## Methyl-accepting chemotaxis protein (VC_1859) in Vibrio cholerae

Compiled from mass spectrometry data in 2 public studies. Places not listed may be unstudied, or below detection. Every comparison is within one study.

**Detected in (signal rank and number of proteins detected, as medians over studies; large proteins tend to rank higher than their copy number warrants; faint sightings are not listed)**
  cultured cells [no. 580 of 2200 (1 study)]

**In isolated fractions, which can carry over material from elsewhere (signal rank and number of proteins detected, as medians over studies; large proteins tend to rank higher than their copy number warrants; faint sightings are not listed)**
  cultured cells, membranes [no. 310 of 1700 (1 study)]

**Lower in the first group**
  rpoN knockout vs wild type, in Vibrio cholerae cells: 1.4-fold (n=4)